Title: DHX8 – ATP-dependent RNA helicase DHX8 in Homo sapiens (entries 1 to 260 of 521)

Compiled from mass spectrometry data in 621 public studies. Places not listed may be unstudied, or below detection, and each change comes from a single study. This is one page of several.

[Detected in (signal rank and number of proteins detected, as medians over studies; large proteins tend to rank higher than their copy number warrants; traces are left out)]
• D283 Med cells	rank 450 of 9600 (1 study)
• CD8+ CAR-T cells	rank 470 of 6400 (1 study)
• OCI-Ly1 cells	rank 650 of 7900 (1 study)
• NALM-6 cells	rank 700 of 8100 (1 study)
• cervical squamous cell carcinoma cells	rank 660 of 6300 (1 study)
• LM2 cells	rank 750 of 7400 (1 study)
• fibroblasts (Homo sapiens with Human betaherpesvirus 5)	rank 750 of 6900 (1 study)
• RC-K8 cells	rank 870 of 7800 (1 study)
• HSC-6 cells	rank 560 of 3200 (1 study)
• HaCaT cells (Homo sapiens with Human alphaherpesvirus 1)	rank 890 of 5800 (1 study)
• AGS cells	rank 920 of 5300 (3 studies, 300 to 940)
• CHP-212 cells	rank 560 of 1900 (1 study)
• trophectoderm-like cells	rank 1200 of 8600 (1 study)
• MDA-MB-231-LM2 cells	rank 990 of 5600 (1 study)
• SCC-25 cells	rank 780 of 3300 (1 study)
• fibroblasts	rank 1200 of 7300 (3 studies, 1100 to 1600)
• TEX cells	rank 1300 of 6800 (1 study)
• A2780 cells	rank 1400 of 7600 (2 studies, 290 to 2500)
• T-ALL cells	rank 1400 of 7500 (1 study)
• HL-60 cells	rank 1300 of 5700 (3 studies, 1300 to 2800)
• KYSE-270 cells	rank 1600 of 8300 (1 study)
• BT-474 cells	rank 1300 of 5800 (4 studies, 680 to 2500)
• cancer cell lines	rank 1500 of 6900 (2 studies, 1200 to 1900)
• Hep3B2.1-7 cells	rank 1500 of 6600 (1 study)
• fibroblasts (Homo sapiens with Murine respirovirus)	rank 1600 of 7300 (1 study)
• Flp-In T-REx 293 cells	rank 1700 of 8300 (1 study)
• MOLT-4 cells	rank 1400 of 5600 (2 studies, 1300 to 1600)
• KM12L4a cells	rank 1400 of 5600 (1 study)
• TIG-3 cells	rank 1600 of 6700 (1 study)
• ovarian clear cell carcinoma cells	rank 1500 of 6100 (1 study)
• MEL202 R625G-DEG cells	rank 1800 of 7900 (1 study)
• CHME3 cells	rank 1200 of 3800 (1 study)
• cultured breast cell line	rank 1700 of 6900 (1 study)
• MO3.13 cells	rank 840 of 1700 (1 study)
• HMy2.C1R cells	rank 1800 of 7700 (1 study)
• lymphoma cell lines	rank 2000 of 9100 (1 study)
• 293T cells (Homo sapiens with Severe acute respiratory syndrome coronavirus 2)	rank 1800 of 7600 (1 study)
• 293T cells	rank 1800 of 7600 (1 study)
• 1321N1 cells	rank 2200 of 11000 (1 study)
• Huh7 cells (Homo sapiens with Severe acute respiratory syndrome coronavirus 2)	rank 1800 of 7600 (1 study)
• JJN-3 cells	rank 2000 of 8400 (1 study)
• N/TERT-1 keratinocytes	rank 1800 of 6900 (1 study)
• HFFF-TERT fibroblasts (Homo sapiens with human cytomegalovirus)	rank 1600 of 5800 (1 study)
• SNU-423 cells	rank 1800 of 6600 (1 study)
• A549-hACE2 cells	rank 1800 of 6700 (1 study)
• A549-hACE2 cells (Homo sapiens with Severe acute respiratory syndrome coronavirus 2)	rank 1800 of 6700 (1 study)
• embryonic stem cells	rank 1900 of 7100 (6 studies, 1700 to 3400)
• COR-L24 cells	rank 2100 of 8500 (1 study)
• NCI-H1568 cells	rank 1900 of 7200 (1 study)
• KBM-7 cells	rank 2000 of 7500 (1 study)
• alveoli	rank 860 of 1400 (1 study)
• MCF7 and T47D cells	rank 2000 of 7400 (1 study)
• MAST109 cells	rank 2200 of 8700 (1 study)
• kidney organoids	rank 1500 of 4200 (1 study)
• LN-18 cells	rank 1100 of 2300 (1 study)
• SK-MEL-28 cells	rank 2500 of 11000 (1 study)
• LS180 cells	rank 2500 of 11000 (1 study)
• HLE-B3 cells	rank 1600 of 4600 (1 study)
• A549 cells (Homo sapiens with Influenza A virus)	rank 2200 of 8600 (3 studies, 2000 to 3200)
• U2OS cells	rank 2000 of 6600 (12 studies, middle half 1500 to 2900)
• LP-1 cells	rank 2200 of 8100 (1 study)
• SNU-C5 cells (Homo sapiens with Escherichia coli)	rank 2300 of 9100 (1 study)
• MIA PaCa-2 cells	rank 2000 of 6500 (6 studies, 1500 to 4300)
• THP-1 macrophages (Homo sapiens with Vaccinia virus)	rank 2100 of 7200 (1 study)
• BT-20 cells	rank 2200 of 8100 (1 study)
• BT-549 cells	rank 2100 of 7000 (3 studies, 1300 to 3700)
• HFFF-TERT fibroblasts	rank 2100 of 6900 (2 studies, 2000 to 2100)
• T24 cells	rank 1900 of 5700 (3 studies, 1600 to 2600)
• HFFF-TERT fibroblasts (Homo sapiens with Human betaherpesvirus 5)	rank 2100 of 7000 (2 studies, 1200 to 3000)
• HFFF-TERT fibroblasts (Homo sapiens with Vaccinia virus)	rank 2100 of 6900 (2 studies)
• SNU-C5 cells	rank 2200 of 8000 (1 study)
• HaCaT cells	rank 2300 of 8400 (3 studies, 850 to 2400)
• NB1 cells	rank 2300 of 8300 (2 studies, 1900 to 2800)
• OVCAR-3 cells	rank 2400 of 8700 (2 studies, 2300 to 2400)
• proximal tubular epithelial cells	rank 2000 of 6400 (1 study)
• CD4+ T cells	rank 2300 of 7700 (2 studies, 1700 to 2900)
• EA.hy926 cells	rank 2300 of 7900 (2 studies, 2200 to 2300)
• SCC13 cells	rank 1700 of 4400 (1 study)
• embryoid bodies	rank 2200 of 7200 (1 study)
• iPSC-derived neural stem cells (Homo sapiens with Dengue virus)	rank 1000 of 1500 (1 study)
• RPE1 cells	rank 1400 of 3000 (1 study)
• SH-SY5Y cells	rank 2300 of 7500 (11 studies, middle half 1800 to 3200)
• OECM-1 cells	rank 2100 of 6700 (1 study)
• aortic smooth muscle cells	rank 1900 of 5300 (1 study)
• cancer-associated fibroblasts	rank 2200 of 6700 (2 studies, 2000 to 2300)
• RKO cells	rank 2100 of 6500 (6 studies, 1600 to 4100)
• SUM159PT cells	rank 2100 of 6000 (4 studies, 1000 to 2400)
• naive T cells	rank 2000 of 5400 (1 study)
• MDA-MB-468 cells	rank 2200 of 6700 (3 studies, 1200 to 2300)
• PL-21 cells	rank 2100 of 5700 (1 study)
• Ewing sarcoma xenograft tumors (Homo sapiens with Mus musculus)	rank 2000 of 5600 (1 study)
• OPM-2 cells	rank 2500 of 8100 (1 study)
• SEM cells	rank 2500 of 8100 (1 study)
• Ishikawa cells	rank 2300 of 6800 (1 study)
• Huh7 cells (Homo sapiens with MERS coronavirus)	rank 2300 of 6900 (1 study)
• memory T cells	rank 2100 of 5500 (1 study)
• MDA-MB-231 cells	rank 2100 of 5800 (18 studies, middle half 1500 to 3000)
• Flp-In 293 cells	rank 2400 of 7700 (1 study)
• peripheral blood mononuclear cells	rank 2100 of 5900 (3 studies, 1800 to 2900)
• gastric cancer cell lines	rank 2400 of 7500 (1 study)
• GAMG cells	rank 2300 of 7000 (2 studies, 2100 to 2500)
• Mast97 cells	rank 2600 of 8700 (1 study)
• K029A cells	rank 2300 of 6600 (1 study)
• ML-2 cells	rank 2100 of 5800 (1 study)
• HEK293T cells	rank 2200 of 6000 (32 studies, middle half 1600 to 2600)
• KCNR cells	rank 2600 of 8700 (1 study)
• HAP1 cells	rank 2400 of 7100 (9 studies, middle half 1700 to 2800)
• DLD-1 cells	rank 2700 of 8900 (3 studies, 1400 to 3300)
• A-498 cells	rank 2400 of 7400 (1 study)
• medulloblastoma	rank 2500 of 7700 (2 studies, 2000 to 3000)
• induced pluripotent stem cells	rank 2500 of 7700 (15 studies, middle half 2200 to 3100)
• dermal microvascular endothelial cells	rank 2300 of 6700 (2 studies, 1700 to 3000)
• SU.86.86 cells	rank 2600 of 7900 (1 study)
• T47D cells	rank 2200 of 5700 (4 studies, 1000 to 3700)
• A549 cells (Homo sapiens with Influenza B virus)	rank 2100 of 5300 (1 study)
• iPS cells	rank 2500 of 7100 (2 studies, 2300 to 2600)
• Jurkat cells	rank 2300 of 6500 (14 studies, middle half 2100 to 2600)
• A431 cells	rank 2600 of 8000 (2 studies, 2500 to 2700)
• JHOC-5 cells	rank 2400 of 6900 (2 studies, 1400 to 3500)
• A375 cells	rank 2300 of 6200 (10 studies, middle half 2000 to 3100)
• AMO-1 cells	rank 2100 of 5300 (1 study)
• Burkitt lymphoma tumor	rank 2100 of 4900 (1 study)
• A549 cells (Homo sapiens with Human adenovirus C serotype 5)	rank 2200 of 5600 (1 study)
• T2 cells	rank 2000 of 4700 (1 study)
• Kasumi-1 cells	rank 2100 of 5200 (2 studies, 1800 to 2500)
• renal proximal tubular epithelial cells	rank 2600 of 7500 (1 study)
• kidney tubular epithelial cells	rank 2900 of 9200 (1 study)
• ARPE-19 cells	rank 2700 of 8300 (1 study)
• peripheral blood AML blasts	rank 2200 of 5500 (1 study)
• Calu-3 cells (Homo sapiens with Severe acute respiratory syndrome coronavirus 2)	rank 2600 of 7400 (3 studies, 2500 to 4400)
• HMC3 cells	rank 2700 of 8100 (2 studies, 1500 to 3900)
• Caco-2 cells	rank 2500 of 6800 (3 studies, 1800 to 2800)
• HEK293T cells (Homo sapiens with Severe acute respiratory syndrome coronavirus 2)	rank 2200 of 5200 (1 study)
• head and neck squamous cell carcinoma tumor	rank 2900 of 9200 (1 study)
• iPSC-derived neural cells	rank 2700 of 8300 (1 study)
• HepG2 cells	rank 2600 of 7200 (15 studies, middle half 2300 to 3100)
• HT-1080 cells	rank 2700 of 8200 (3 studies, 1400 to 3300)
• KM12 cells	rank 2200 of 5500 (2 studies, 1800 to 2700)
• Hs 578T cells	rank 2300 of 5600 (2 studies, 870 to 3700)
• SIG-M5 cells	rank 2300 of 5800 (1 study)
• urothelial cells	rank 2600 of 7500 (1 study)
• MM.1S cells	rank 2300 of 5900 (7 studies, 820 to 3300)
• 22Rv1 cells	rank 2400 of 6300 (4 studies, 1700 to 4300)
• PLB-985 cells	rank 2300 of 5900 (1 study)
• A549 cells	rank 2500 of 6900 (21 studies, middle half 1800 to 2700)
• K562 cells	rank 2500 of 6900 (16 studies, middle half 2100 to 3100)
• MM6 cells	rank 2400 of 5900 (1 study)
• NCI-H929 cells	rank 2800 of 8500 (1 study)
• skin tumor	rank 2500 of 6500 (1 study)
• Mono-Mac-6 cells	rank 2400 of 6000 (1 study)
• HT-29 cells	rank 2800 of 8300 (4 studies, 2000 to 4000)
• AsPC-1 cells	rank 2600 of 6700 (1 study)
• urothelial cells (Homo sapiens with BK polyomavirus)	rank 2700 of 7500 (1 study)
• A673 cells	rank 2400 of 5900 (2 studies, 2000 to 2800)
• Huh7 cells (Homo sapiens with SARS coronavirus)	rank 2500 of 6500 (1 study)
• HCT116 cells	rank 2500 of 6500 (20 studies, middle half 2000 to 3100)
• HPB-ALL cells	rank 1800 of 3200 (1 study)
• TT cells	rank 2900 of 8100 (1 study)
• lentoid bodies	rank 3000 of 8700 (1 study)
• MCF-7 cells	rank 2600 of 6500 (18 studies, middle half 1700 to 3000)
• urothelial tumoroids	rank 2000 of 3800 (1 study)
• UT-7 cells	rank 2400 of 5900 (1 study)
• bone marrow plasma cells	rank 2500 of 5900 (1 study)
• HFFF2 cells	rank 2600 of 6700 (1 study)
• iPSC-derived neuronal cells	rank 2800 of 7600 (1 study)
• OV231 cells	rank 2700 of 7200 (1 study)
• SK-N-BE(2) cells (Homo sapiens with Human alphaherpesvirus 3)	rank 2400 of 5600 (1 study)
• Merkel cell carcinoma xenograft tumor (Homo sapiens with Mus musculus)	rank 3300 of 11000 (1 study)
• NB4 cells	rank 2500 of 6000 (1 study)
• HEK293 cells	rank 2700 of 7000 (34 studies, middle half 2000 to 3300)
• Huh7 cells	rank 2800 of 7400 (9 studies, middle half 2100 to 2900)
• Ramos cells	rank 2400 of 5500 (4 studies, 1500 to 4600)
• peripheral blood leukemia cells	rank 2400 of 5600 (3 studies, 2400 to 2800)
• A549 cells (Homo sapiens with Simian adenovirus Y25 with Severe acute respiratory syndrome coronavirus 2)	rank 2600 of 6400 (1 study)
• NCI-H660 cells	rank 3200 of 9500 (1 study)
• Ewing sarcoma cells	rank 2800 of 7300 (1 study)
• RS4;11 cells	rank 2500 of 5800 (1 study)
• KG-1a cells	rank 2500 of 6000 (1 study)
• luminal progenitor cells	rank 2500 of 5800 (1 study)
• medulloblastoma tumor	rank 3000 of 8300 (1 study)
• T cells	rank 2400 of 5100 (3 studies, 1900 to 3300)
• SKOV3-IP1 cells	rank 2600 of 6300 (1 study)
• OCI-AML2 cells	rank 2400 of 5200 (2 studies, 2200 to 2600)
• A549-ACE2 cells	rank 2400 of 5100 (3 studies, 2000 to 3000)
• T-REx-293 cells	rank 2800 of 7100 (2 studies, 2600 to 3000)
• SW1463 cells	rank 3100 of 8600 (1 study)
• H460 cells	rank 2700 of 6500 (1 study)
• A375R cells	rank 2500 of 5600 (1 study)
• SKM-1 cells	rank 2600 of 6000 (1 study)
• iPSC-derived macrophages	rank 3200 of 9100 (1 study)
• SK-BR-3 cells	rank 2500 of 5700 (2 studies, 1300 to 3800)
• OCI-AML5 cells	rank 2600 of 5900 (1 study)
• naive pluripotent stem cells	rank 2200 of 4300 (1 study)
• skeletal muscle fibers	rank 1900 of 3200 (1 study)
• NIH:OVCAR-3 cells	rank 2400 of 4900 (1 study)
• SET-2 cells	rank 2700 of 5900 (1 study)
• MOLM-13 cells	rank 2600 of 5800 (3 studies, 2400 to 2900)
• VCaP cells	rank 2900 of 7100 (1 study)
• brain endothelial cells	rank 3200 of 8500 (1 study)
• aortic endothelial cells	rank 3200 of 8600 (1 study)
• KG-1 cells	rank 2700 of 6000 (1 study)
• SK-MEL-147 cells	rank 3100 of 8000 (1 study)
• RD cells	rank 3100 of 7700 (2 studies, 2700 to 3400)
• HFFF2 cells (Homo sapiens with Human betaherpesvirus 5)	rank 2900 of 6800 (1 study)
• EOL-1 cells	rank 2700 of 5900 (1 study)
• LS1034 cells	rank 3100 of 7900 (1 study)
• low-grade serous ovarian cancer cells	rank 2000 of 3400 (1 study)
• A549-ACE2 cells (Homo sapiens with Severe acute respiratory syndrome coronavirus 2)	rank 2500 of 5200 (3 studies, 2500 to 2900)
• renal proximal tubular epithelial cells (Homo sapiens with BK polyomavirus)	rank 3100 of 7500 (1 study)
• exocrine pancreas parenchyma	rank 2700 of 5900 (1 study)
• CD34+ hematopoietic stem/progenitor cells	rank 3000 of 7000 (1 study)
• UM-UC-3 cells	rank 2500 of 5200 (1 study)
• SW480 cells	rank 3000 of 6900 (7 studies, 1500 to 3200)
• cultured cancer cells	rank 3200 of 8300 (1 study)
• SD-1 cells	rank 2700 of 5700 (1 study)
• Caco-2 cells (Homo sapiens with Severe acute respiratory syndrome coronavirus 2)	rank 2600 of 5200 (3 studies, 2500 to 3200)
• Huh1 cells	rank 2700 of 5900 (2 studies, 2200 to 3300)
• tumor pericytes	rank 2700 of 5600 (1 study)
• NCI-H1975 cells	rank 3200 of 7900 (1 study)
• U937 cells	rank 2600 of 5400 (6 studies, 1200 to 3000)
• stem cell-derived cerebral organoids	rank 2700 of 5600 (1 study)
• ME-1 cells	rank 2800 of 5800 (1 study)
• SF188 cells	rank 1900 of 2800 (1 study)
• BLM cells	rank 3200 of 7700 (1 study)
• bone marrow mesenchymal stromal cells	rank 2800 of 5800 (1 study)
• SaOS-2 cells	rank 2700 of 5400 (2 studies, 2100 to 3300)
• HEL92.1.7 cells	rank 2800 of 5800 (1 study)
• MD55A3 cells	rank 3200 of 7700 (1 study)
• ERα-CALUX cells	rank 2500 of 4700 (1 study)
• THP-1 cells	rank 2700 of 5100 (13 studies, middle half 2100 to 2800)
• LNCaP AI cells	rank 3000 of 6700 (1 study)
• placenta barrier model	rank 3100 of 7000 (1 study)
• 1BR3-hTERT cells	rank 3200 of 7400 (1 study)
• PEO1 cells	rank 3000 of 6300 (1 study)
• lung endothelial cells	rank 3400 of 8500 (1 study)
• pleura	rank 2800 of 5500 (1 study)
• OVCAR-8 cells	rank 3000 of 6300 (2 studies, 2000 to 4000)
• glioma stem cells	rank 3500 of 8500 (2 studies, 3400 to 3500)
• cardiac endothelial cells	rank 3500 of 8400 (1 study)
• WaGa cells (Homo sapiens with Merkel cell polyomavirus)	rank 2400 of 4200 (1 study)
• foreskin fibroblasts	rank 3200 of 7200 (1 study)
• SCaBER cells	rank 2800 of 5400 (1 study)
• tumor	rank 3000 of 6200 (1 study)
• intermediate monocytes	rank 2400 of 4100 (1 study)
• SW1990 cells	rank 3200 of 7000 (1 study)
• HUVEC	rank 3300 of 7500 (4 studies, 2900 to 4000)
• induced neurons	rank 3300 of 7600 (3 studies, 2000 to 4600)
• Calu-3 cells	rank 3300 of 7400 (2 studies, 2200 to 4400)
• kidney endothelial cells	rank 3500 of 8500 (1 study)
• neuroblastoma cells	rank 2400 of 3800 (1 study)
• iPSC-derived cardioids	rank 2600 of 4600 (1 study)
• giant cell tumor of bone cells	rank 3200 of 7000 (1 study)
• QBI-293 cells	rank 3200 of 7000 (1 study)
• OCI-AML3 cells	rank 2800 of 5200 (2 studies, 2700 to 2800)
• activated CD4+ T cells	rank 2300 of 3400 (1 study)
• skin-derived mast cells	rank 2500 of 4100 (1 study)
• HEL cells	rank 2900 of 5500 (1 study)
• SUP-T1 cells	rank 2200 of 3100 (1 study)
• HFF-1 cells (Homo sapiens with Human betaherpesvirus 5)	rank 2800 of 5100 (1 study)
• MCF10A cells	rank 3300 of 7200 (5 studies, 1000 to 4100)